BT_1478 – Histidinol-phosphatase, Bacteroides thetaiotaomicron

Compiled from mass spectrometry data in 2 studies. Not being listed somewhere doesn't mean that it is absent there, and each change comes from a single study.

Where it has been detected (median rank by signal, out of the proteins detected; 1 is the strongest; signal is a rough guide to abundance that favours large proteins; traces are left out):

- cultured cells (Bacteroides thetaiotaomicron with Agathobacter rectalis); rank 650 of 2000 (1 study)
- cultured cells; rank 740 of 2000 (1 study)

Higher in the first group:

- Bacteroides thetaiotaomicron VPI-5482 cultures in minimal medium | egg-white protein vs glucose as sole carbon source | 2.3x (n=3)